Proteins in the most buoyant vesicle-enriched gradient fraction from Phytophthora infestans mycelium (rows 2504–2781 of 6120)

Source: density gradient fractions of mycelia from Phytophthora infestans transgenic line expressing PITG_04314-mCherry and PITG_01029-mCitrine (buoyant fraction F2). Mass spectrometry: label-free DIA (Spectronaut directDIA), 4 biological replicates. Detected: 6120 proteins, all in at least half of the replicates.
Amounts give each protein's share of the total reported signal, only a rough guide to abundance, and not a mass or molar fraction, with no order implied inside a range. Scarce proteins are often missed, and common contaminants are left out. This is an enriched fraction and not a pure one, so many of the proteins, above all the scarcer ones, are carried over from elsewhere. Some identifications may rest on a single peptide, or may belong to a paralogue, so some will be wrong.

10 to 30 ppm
PITG_00020 (conserved hypothetical protein); PITG_00049 (conserved hypothetical protein); PITG_00056 (conserved hypothetical protein); PITG_00065 (conserved hypothetical protein); PITG_00205 (conserved hypothetical protein); PITG_00216 (conserved hypothetical protein); PITG_00227 (DEAD/DEAH box RNA helicase, putative); PITG_00257 (conserved hypothetical protein); PITG_00410 (bystin); PITG_00450 (conserved hypothetical protein); PITG_00459 (coatomer subunit zeta-1, putative); PITG_00481 (P-type ATPase (P-ATPase) Superfamily); PITG_00501 (conserved hypothetical protein); PITG_00687 (serine protease family S09X, putative); PITG_00720 (acetyl-coenzyme A synthetase); PITG_00734 (conserved hypothetical protein); PITG_00756 (carboxypeptidase, putative); PITG_00938 (conserved hypothetical protein); PITG_00953 (trafficking protein particle complex subunit 6B); PITG_00978 (conserved hypothetical protein); PITG_01048 (conserved hypothetical protein).
PITG_01125 (Drug/Metabolite Transporter (DMT) Superfamily); PITG_01207 (ribosome biogenesis protein NSA2); PITG_01224 (conserved hypothetical protein); PITG_01237 (conserved hypothetical protein); PITG_01370 (ATP-binding Cassette (ABC) Superfamily); PITG_01479 (pre-mRNA-splicing factor prp46, putative); PITG_01553 (HECT ubiquitin ligase, putative); PITG_01682 (conserved hypothetical protein); PITG_01725 (ribosome biogenesis ATPase RIX7); PITG_01798 (conserved hypothetical protein); PITG_01966 (conserved hypothetical protein); PITG_02001 (conserved hypothetical protein); PITG_02002 (enhancer of mRNA-decapping protein, putative); PITG_02010 (conserved hypothetical protein); PITG_02023 (conserved hypothetical protein); PITG_02055 (conserved hypothetical protein); PITG_02106 (conserved hypothetical protein); PITG_02210 (phenylalanine-4-hydroxylase, henna-like protein); PITG_02238 (conserved hypothetical protein); PITG_02281 (conserved hypothetical protein); PITG_02399 (conserved hypothetical protein).
PITG_02450 (ribosomal RNA assembly protein mis3); PITG_02491 (conserved hypothetical protein); PITG_02510 (conserved hypothetical protein); PITG_02529 (protein kinase, putative); PITG_02536 (U3 small nucleolar RNA-associated protein 18); PITG_02561 (ubiquitin-specific protease, putative); PITG_02564 (exosome complex exonuclease RRP6-like protein); PITG_02623 (aspartyl protease family A01B, putative); PITG_02661 (conserved hypothetical protein); PITG_02725 (conserved hypothetical protein); PITG_02730 (conserved hypothetical protein); PITG_02741 (glutaredoxin); PITG_02754 (conserved hypothetical protein); PITG_02821 (vacuolar-processing enzyme, putative); PITG_03263 (conserved hypothetical protein); PITG_03292; PITG_03304 (DEAD/DEAH box RNA helicase, putative); PITG_03343 (conserved hypothetical protein); PITG_03451 (conserved hypothetical protein); PITG_03481 (conserved hypothetical protein); PITG_03570 (conserved hypothetical protein).
PITG_03642 (conserved hypothetical protein); PITG_03763 (pre-mRNA-splicing factor SF2-like protein); PITG_03795 (conserved hypothetical protein); PITG_03799 (eukaryotic initiation factor 4E, putative); PITG_03887 (conserved hypothetical protein); PITG_03899 (conserved hypothetical protein); PITG_03955 (U3 small nucleolar RNA-associated protein, putative); PITG_04242 (phosphatase PTC7 family protein); PITG_04262 (cysteine protease family C59, putative); PITG_04428 (conserved hypothetical protein); PITG_04449 (conserved hypothetical protein); PITG_04683 (bifunctional folD protein); PITG_04704 (conserved hypothetical protein); PITG_04781 (conserved hypothetical protein); PITG_04851 (arginase); PITG_05140 (L-threonine 3-dehydrogenase, putative); PITG_05186 (Ufm1-specific protease, putative); PITG_05190 (conserved hypothetical protein); PITG_05193 (conserved hypothetical protein); PITG_05366 (branchpoint-bridging protein, putative); PITG_05369 (DNA polymerase epsilon subunit, putative).
PITG_05485 (peroxisomal acyl-coenzyme A oxidase, putative); PITG_05517 (regulatory-associated protein of mTOR); PITG_05520 (glutamine-dependent NAD(+) synthetase, putative); PITG_05587 (protein kinase, putative); PITG_05591 (conserved hypothetical protein); PITG_05616 (UDP-glucose 4-epimerase, putative); PITG_05632 (conserved hypothetical protein); PITG_05688 (splicing factor U2AF 35 kDa subunit); PITG_05740 (conserved hypothetical protein); PITG_05796 (ribosomal RNA-processing protein, putative); PITG_05854 (conserved hypothetical protein); PITG_05855 (protein kinase, putative); PITG_05902 (Major Facilitator Superfamily (MFS)); PITG_05955 (serine protease family S09X, putative); PITG_06142 (copine-like protein); PITG_06173 (conserved hypothetical protein); PITG_06184 (conserved hypothetical protein); PITG_06220 (conserved hypothetical protein); PITG_06274 (ubiquitin-specific protease, putative); PITG_06429 (HECT E3 ubiquitin ligase, putative); PITG_06557 (cytochrome P450, putative).
PITG_06596 (conserved hypothetical protein); PITG_06749 (bifunctional dihydrofolate reductase-thymidylate synthase 2); PITG_06776 (RAC family serine/threonine-protein kinase); PITG_06876 (putative dolichyl-phosphate beta-glucosyltransferase); PITG_06920 (SEC1 family transporter SLY1); PITG_06979 (aspartate carbamoyltransferase); PITG_06981 (DEAD/DEAH box RNA helicase, putative); PITG_07055 (ribosomal protein S6 kinase, putative); PITG_07093 (conserved hypothetical protein); PITG_07232 (conserved hypothetical protein); PITG_07233 (GPI inositol-deacylase, putative); PITG_07297 (conserved hypothetical protein); PITG_07311 (DEAD/DEAH box RNA helicase, putative); PITG_07409 (conserved hypothetical protein); PITG_07569 (secreted RxLR effector peptide protein, putative); PITG_07744 (DEAD/DEAH box RNA helicase, putative); PITG_07821 (ATP-dependent RNA helicase, putative); PITG_07827 (conserved hypothetical protein); PITG_08022 (threonine dehydratase, putative); PITG_08048 (conserved hypothetical protein); PITG_08094 (inorganic pyrophosphatase).
PITG_08129 (folic acid synthesis protein fol1, putative); PITG_08172 (conserved hypothetical protein); PITG_08173 (DNA-directed RNA polymerase III subunit 127.6 kDa polypeptide); PITG_08338 (nucleolar protein 6, putative); PITG_08454 (conserved hypothetical protein); PITG_08514 (conserved hypothetical protein); PITG_08584 (conserved hypothetical protein); PITG_08607 (conserved hypothetical protein); PITG_08661 (CDK5 regulatory subunit-associated protein 1); PITG_08745 (conserved hypothetical protein); PITG_08776 (conserved hypothetical protein); PITG_08880 (ADP-ribosylation factor family); PITG_08964 (Mitochondrial Carrier (MC) Family); PITG_08968 (protein kinase, putative); PITG_09292 (Dicer-like 1 (DCL1)); PITG_09374 (conserved hypothetical protein); PITG_09425 (DNA-directed RNA polymerase III subunit RPC5-like protein); PITG_09598 (U4/U6.U5 tri-snRNP-associated protein, putative); PITG_09635 (orotidine 5'-phosphate decarboxylase, putative); PITG_09698 (histidine biosynthesis trifunctional protein, putative); PITG_09705 (SUMO-conjugating enzyme (SCE), putative).
PITG_09727 (conserved hypothetical protein); PITG_09828 (U6 snRNA-associated Sm-like protein LSm3, putative); PITG_09956 (pre-mRNA-processing factor, putative); PITG_10011 (polyketide hydroxylase, putative); PITG_10017 (conserved hypothetical protein); PITG_10081 (conserved hypothetical protein); PITG_10163 (conserved hypothetical protein); PITG_10166 (N(2),N(2)-dimethylguanosine tRNA methyltransferase, putative); PITG_10240 (pirin, putative); PITG_10275 (conserved hypothetical protein); PITG_10416 (nuclear pore glycoprotein, putative); PITG_10443 (peroxisomal acyl-coenzyme A oxidase, putative); PITG_10450 (protein kinase, putative); PITG_10452 (CAD protein); PITG_10482 (pre-mRNA-splicing factor 18, putative); PITG_10616 (endoplasmic reticulum-Golgi intermediate compartment protein, putative); PITG_10725 (ribosomal RNA processing protein 1); PITG_10783 (CorA Metal Ion Transporter (MIT) Family); PITG_10821 (ubiquitin-specific protease, putative); PITG_10881 (kinesin-like protein); PITG_10886 (conserved hypothetical protein).
PITG_10901 (resistance-Nodulation-Cell Division (RND) superfamily); PITG_10913 (conserved hypothetical protein); PITG_10934 (conserved hypothetical protein); PITG_10952 (conserved hypothetical protein); PITG_10993 (CASP-like protein); PITG_10994 (mitochondrial inner membrane protease subunit, putative); PITG_11012 (conserved hypothetical protein); PITG_11016 (conserved hypothetical protein); PITG_11045 (50S ribosomal protein L20, putative); PITG_11124 (nucleolar complex protein 4); PITG_11176 (conserved hypothetical protein); PITG_11229 (aldehyde dehydrogenase, putative); PITG_11365 (conserved hypothetical protein); PITG_11366 (F-actin-capping protein subunit beta, putative); PITG_11489 (fatty-acid-CoA ligase, putative); PITG_11735 (conserved hypothetical protein); PITG_11736 (conserved hypothetical protein); PITG_11796 (digestive organ expansion factor); PITG_11813 (conserved hypothetical protein); PITG_11980 (conserved hypothetical protein); PITG_11982 (conserved hypothetical protein).
PITG_12105 (N-terminal kinase-like protein); PITG_12191 (conserved hypothetical protein); PITG_12357 (gastricsin, putative); PITG_12428 (conserved hypothetical protein); PITG_12503 (conserved hypothetical protein); PITG_12540 (gephyrin-like protein); PITG_12563 (Mitochondrial Carrier (MC) Family); PITG_12593 (conserved hypothetical protein); PITG_12626 (Crinkler (CRN) family protein); PITG_12843 (rab proteins geranylgeranyltransferase component A, putative); PITG_12871 (conserved hypothetical protein); PITG_12931 (conserved hypothetical protein); PITG_12980 (conserved hypothetical protein); PITG_13320 (conserved hypothetical protein); PITG_13393 (RNA-binding protein, putative); PITG_13431 (WD domain-containing protein, putative); PITG_13622 (conserved hypothetical protein); PITG_13669 (serine/threonine protein kinase); PITG_13717 (transmembrane protein, putative); PITG_13726 (Ca2 :Cation Antiporter (CaCA) Family); PITG_13829 (conserved hypothetical protein).
PITG_13971 (conserved hypothetical protein); PITG_13999 (protein phosphatase 1 regulatory subunit, putative); PITG_14084 (catechol O-methyltransferase, putative); PITG_14230 (calcium-transporting ATPase sarcoplasmic/endoplasmic reticulum type, putative); PITG_14462 (AP-1 complex subunit mu, putative); PITG_14574 (conserved hypothetical protein); PITG_14583 (conserved hypothetical protein); PITG_14593 (conserved hypothetical protein); PITG_14723 (conserved hypothetical protein); PITG_14730 (nucleolar protein, putative); PITG_14747 (conserved hypothetical protein); PITG_14757 (conserved hypothetical protein); PITG_14806 (trafficking protein particle complex subunit, putative); PITG_14954 (secreted RxLR effector peptide protein, putative); PITG_14972 (protein kinase, putative); PITG_15216 (S-phase kinase-associated protein 1A); PITG_15571 (Mitochondrial Carrier (MC) Family); PITG_15621 (conserved hypothetical protein); PITG_16018 (deoxyribose-phosphate aldolase); PITG_16245 (RXLR effector family protein, putative); PITG_16294 (secreted RxLR effector peptide protein, putative).
PITG_16344 (conserved hypothetical protein); PITG_16346 (conserved hypothetical protein); PITG_16645 (conserved hypothetical protein); PITG_16649 (chromosome transmission fidelity protein, putative); PITG_16684 (transmembrane protein, putative); PITG_16720 (conserved hypothetical protein); PITG_16731 (conserved hypothetical protein); PITG_16735 (conserved hypothetical protein); PITG_16741 (isoleucyl-tRNA synthetase); PITG_16798 (phospholipase D); PITG_16854 (conserved hypothetical protein); PITG_16959 (transglutaminase elicitor M81D); PITG_17032 (anthranilate phosphoribosyltransferase, putative); PITG_17072 (U4/U6 small nuclear ribonucleoprotein Prp4, putative); PITG_17074 (3-demethylubiquinone-9 3-methyltransferase, putative); PITG_17258 (conserved hypothetical protein); PITG_17272 (conserved hypothetical protein); PITG_17490 (Mitochondrial Carrier (MC) Family); PITG_17617 (TFIIH basal transcription factor complex helicase XPB subunit); PITG_17668 (conserved hypothetical protein); PITG_17936 (structural maintenance of chromosomes protein 4, putative).
PITG_17965 (conserved hypothetical protein); PITG_18073 (cell division protein kinase, putative); PITG_18078 (alkaline phosphatase, putative); PITG_18246 (conserved hypothetical protein); PITG_18334 (alcohol dehydrogenase, putative); PITG_18377 (adenylate kinase, putative); PITG_18441 (vacuolar membrane-associated protein, putative); PITG_18498 (conserved hypothetical protein); PITG_18538 (3-isopropylmalate dehydratase large subunit, putative); PITG_18683 (avrblb2 family secreted RxLR effector peptide, putative); PITG_18798 (conserved hypothetical protein); PITG_18974 (conserved hypothetical protein); PITG_19124 (endoplasmic reticulum-Golgi intermediate compartment protein, putative); PITG_19257 (calcineurin-like phosphoesterase, putative); PITG_19280 (ribosome biogenesis protein RLP24); PITG_19347 (Crinkler (CRN) family protein); PITG_19547 (phosphatidylserine decarboxylase, putative); PITG_19672 (hypothetical protein); PITG_20043 (conserved hypothetical protein); PITG_20192 (ORM1-like protein); PITG_20347 (Drug/Metabolite Transporter (DMT) Superfamily).
PITG_21077 (DNA-directed RNA polymerase II largest subunit); PITG_21185 (RPS6 protein kinase); PITG_21661 (eukaryotic initiation factor 4E, putative); PITG_22343 (conserved hypothetical protein); PITG_22865 (propionyl coenzyme A carboxylase (Pi-PCC1)).